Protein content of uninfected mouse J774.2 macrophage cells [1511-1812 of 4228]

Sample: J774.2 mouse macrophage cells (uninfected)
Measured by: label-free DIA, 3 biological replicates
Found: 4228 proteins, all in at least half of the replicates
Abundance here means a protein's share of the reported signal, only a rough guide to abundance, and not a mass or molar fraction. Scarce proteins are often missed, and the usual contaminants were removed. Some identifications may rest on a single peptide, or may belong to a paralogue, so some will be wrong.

Mmut  92 ppm
Npm3  92 ppm
Nob1  92 ppm
Fkbp8  92 ppm
Usp4  92 ppm
Wnk1  92 ppm
Acy1  92 ppm
Pwp1  92 ppm
Rrm2  92 ppm
Adk  92 ppm
Trim25  92 ppm
Cops2  92 ppm
Inppl1  92 ppm
Soat1  91 ppm
Cd68  91 ppm
Ppp1cb  91 ppm
Cisd1  91 ppm
Nip7  91 ppm
Man2b1  91 ppm
Creb1  91 ppm
Lima1  90 ppm
Brix1  90 ppm
Mlec  90 ppm
Nle1  90 ppm
G3bp2  90 ppm
Snrpc  90 ppm
Rnps1  90 ppm
Ftsj3  90 ppm
Bcat2  90 ppm
Sec23ip  90 ppm
Stag2  90 ppm
Nifk  90 ppm
Mospd2  89 ppm
Emc4  89 ppm
Ssr3  89 ppm
Echs1  89 ppm
Ezr  89 ppm
Son  89 ppm
Npepps  89 ppm
Mcmbp  89 ppm
Rnf7  89 ppm
Ghitm  89 ppm
Wdr3  89 ppm
Nhp2  89 ppm
Sri  89 ppm
Marcksl1  89 ppm
Renbp  89 ppm
Rcn2  89 ppm
Gabarapl2  89 ppm
Pitrm1  88 ppm
Ebna1bp2  88 ppm
Wdr12  88 ppm
Psmg3  88 ppm
Cpsf7  88 ppm
Nif3l1  88 ppm
Exosc5  88 ppm
Plaa  88 ppm
Ubtf  88 ppm
Brox  88 ppm
Acaa2  88 ppm
Cox7a2  88 ppm
Prmt3  88 ppm
Atg7  88 ppm
Fam136a  87 ppm
Exosc6  87 ppm
Arfgap2  87 ppm
Bop1  87 ppm
Oxsr1  87 ppm
Ppih  87 ppm
Cfap43  87 ppm
Arl6ip5  87 ppm
Septin6  87 ppm
Sumo2  87 ppm
Ppp1r14b  87 ppm
Snx6  87 ppm
Rab8b  87 ppm
Shmt1  87 ppm
Vps13c  87 ppm
Mrps23  86 ppm
Dck  86 ppm
Psmg1  86 ppm
Gpsm3  86 ppm
Dnajb11  86 ppm
Stxbp2  86 ppm
Vps25  85 ppm
Fcgr1  85 ppm
Slc25a10  85 ppm
Pbxip1  85 ppm
Nup107  85 ppm
Dcakd  85 ppm
Tmed2  85 ppm
Cdk2  85 ppm
Nfu1  85 ppm
Arpp19  85 ppm
Nploc4  85 ppm
Bid  85 ppm
Dis3  85 ppm
Eps15l1  85 ppm
Cox6a1  84 ppm
Nat10  84 ppm
Mtrex  84 ppm
Sart3  84 ppm
Ckap5  84 ppm
Pola2  84 ppm
Hsd17b11  84 ppm
Srpk1  84 ppm
Acadsb  84 ppm
Ciao1  84 ppm
Sdf2l1  84 ppm
Rcc1  84 ppm
Prex1  84 ppm
Trnt1  83 ppm
Atp5mk  83 ppm
Akap8  83 ppm
Scamp3  83 ppm
Grwd1  83 ppm
Diaph1  83 ppm
Dhrs4  83 ppm
Msto1  83 ppm
Vac14  83 ppm
Itga5  83 ppm
Chchd3  83 ppm
Rraga  83 ppm
Rbms1  83 ppm
Mrps9  83 ppm
Sf3a2  83 ppm
Zc3h11a  83 ppm
Nxf1  83 ppm
Dctn1  83 ppm
Rap2b  83 ppm
Fip1l1  82 ppm
Gtf2i  82 ppm
Asl  82 ppm
Kif11  82 ppm
Phpt1  82 ppm
Uba3  82 ppm
Tubg1  82 ppm
Srrm1  82 ppm
Hnrnpul1  82 ppm
Ebp  82 ppm
Purb  82 ppm
Arid1a  82 ppm
Drap1  81 ppm
Atxn10  81 ppm
Safb  81 ppm
Sfxn1  81 ppm
Septin9  81 ppm
Me2  81 ppm
Hkdc1  81 ppm
Taok1  81 ppm
Psmf1  81 ppm
Vps28  81 ppm
Larp4  81 ppm
Acaca  81 ppm
Lrp1  81 ppm
Uqcrq  81 ppm
Epb41l2  80 ppm
Exosc2  80 ppm
Acin1  80 ppm
Fads1  80 ppm
Dhdh  80 ppm
Kcnab2  80 ppm
Dera  80 ppm
Lims1  80 ppm
Bcl10  80 ppm
Sh3pxd2b  79 ppm
Ptpn7  79 ppm
Rab3gap2  79 ppm
Ptpn1  79 ppm
Inpp5f  79 ppm
Pdcd6  79 ppm
Eea1  79 ppm
Bcap31  79 ppm
Btk  79 ppm
Apmap  79 ppm
Clptm1  79 ppm
Dph5  79 ppm
Rad21  79 ppm
Bag6  79 ppm
Gpx1  79 ppm
Surf4  79 ppm
Lyn  79 ppm
Gtpbp1  79 ppm
Iars2  78 ppm
Acsl1  78 ppm
Slc12a4  78 ppm
Htatip2  78 ppm
Agps  78 ppm
Mta3  78 ppm
Rbm25  78 ppm
Exosc9  78 ppm
Ifrd1  78 ppm
Rprd1b  78 ppm
Exosc4  78 ppm
As3mt  78 ppm
Zpr1  78 ppm
Hsbp1  77 ppm
Snrpe  77 ppm
Alox5  77 ppm
Mtx2  77 ppm
Ubr4  77 ppm
Pds5a  77 ppm
Pura  77 ppm
Slc25a1  77 ppm
Dynlt1  77 ppm
Clpp  77 ppm
Pdcl3  77 ppm
Tsfm  76 ppm
Cd72  76 ppm
Ap3d1  76 ppm
Erh  76 ppm
Pik3ap1  76 ppm
Eml2  76 ppm
Spag7  76 ppm
Bccip  76 ppm
Arrb1  76 ppm
Ndufb3  76 ppm
Bcas2  75 ppm
Sh3glb1  75 ppm
Dock10  75 ppm
Rheb  75 ppm
Poldip3  75 ppm
Dnpep  75 ppm
Smap  75 ppm
Rfc5  75 ppm
Hnrnpll  75 ppm
Pdhx  75 ppm
Tsr1  75 ppm
Pdcd11  75 ppm
Taok3  74 ppm
Eif4ebp1  74 ppm
Cluh  74 ppm
Npepl1  74 ppm
Hpf1  74 ppm
Fundc2  74 ppm
Yipf4  74 ppm
Atad1  74 ppm
Iah1  74 ppm
Plscr3  74 ppm
Dock8  74 ppm
Marcks  74 ppm
Gtf2f2  74 ppm
Sp110  74 ppm
Ccar1  74 ppm
Noc4l  74 ppm
Stx12  74 ppm
Gsdmd  74 ppm
Tial1  73 ppm
Clip1  73 ppm
Lrrc47  73 ppm
Ivd  73 ppm
Ndufb9  73 ppm
Iap  73 ppm
Nadk  73 ppm
Eif1a  73 ppm
Ppp2r5c  73 ppm
Pum3  73 ppm
Papss1  73 ppm
Cyth4  73 ppm
Chmp2a  73 ppm
Ppp2cb  73 ppm
Rragc  73 ppm
Atad3a  73 ppm
B4galnt1  73 ppm
Supt5h  73 ppm
Rrs1  72 ppm
Cept1  72 ppm
Tbcc  72 ppm
Morf4l2  72 ppm
Tsnax  72 ppm
Srprb  72 ppm
Grpel1  72 ppm
Pip4k2a  72 ppm
Brd4  72 ppm
Timm9  72 ppm
Arglu1  72 ppm
Esyt1  72 ppm
Babam2  72 ppm
Gpd2  71 ppm
Q91V76, Ester hydrolase C11orf54 homolog  71 ppm
Znrd2  71 ppm
Polr2e  71 ppm
Memo1  71 ppm
Ethe1  71 ppm
Dad1  71 ppm
Ptcd3  71 ppm
Tlr2  71 ppm
Ndufs6  71 ppm
Rpf2  71 ppm
Ndufs5  71 ppm
Baz1b  71 ppm
Aup1  70 ppm
Noc2l  70 ppm
P3h2  70 ppm
Elmo1  70 ppm
Thoc1  70 ppm
Fam162a  70 ppm
Ndufs3  70 ppm
Ddx42  70 ppm
Ccdc22  70 ppm
Rab21  70 ppm
Sypl1  70 ppm